PA1842 DUF469 domain-containing protein, Pseudomonas aeruginosa

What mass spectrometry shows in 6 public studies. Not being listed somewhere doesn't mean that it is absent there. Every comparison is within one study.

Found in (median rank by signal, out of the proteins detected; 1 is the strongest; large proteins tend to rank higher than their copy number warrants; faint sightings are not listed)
  cultured cells (Pseudomonas aeruginosa with Pseudomonas phage phiKZ) — rank 1100 of 2700 (1 study)
  cultured cells — rank 1800 of 3800 (3 studies, 1800 to 2000)
  cultured cells (Pseudomonas aeruginosa with Pseudomonas phage WCHPA-P1) — rank 2100 of 3400 (1 study)

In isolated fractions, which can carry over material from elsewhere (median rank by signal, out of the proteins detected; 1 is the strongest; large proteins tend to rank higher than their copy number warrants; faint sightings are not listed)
  cultured cells, extracellular vesicles — rank 320 of 1800 (1 study)

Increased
  hydrogen peroxide (2 h) vs untreated 2 h control, in Pseudomonas aeruginosa clinical isolate LESB58 grown in cation-adjusted Mueller-Hinton broth: 1.7-fold (n=4)